Sus scrofa NCCRP1 (Non-specific cytotoxic cell receptor protein 1 homolog (zebrafish))

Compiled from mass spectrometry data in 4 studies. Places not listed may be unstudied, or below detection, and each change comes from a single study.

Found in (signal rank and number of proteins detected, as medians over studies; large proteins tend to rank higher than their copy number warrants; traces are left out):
• stomach fundus [rank 160 of 2400 (1 study)]
• pancreas [rank 440 of 6500 (2 studies, 330 to 550)]
• stomach pylorus [rank 1000 of 3000 (1 study)]
• left atrium [rank 1700 of 5200 (1 study)]
• ileum [rank 1600 of 3300 (1 study)]
• right atrium [rank 2200 of 5200 (1 study)]
• distal colon [rank 1800 of 3200 (1 study)]
• right ventricle [rank 2400 of 5000 (1 study)]
• left ventricle [rank 2800 of 5000 (1 study)]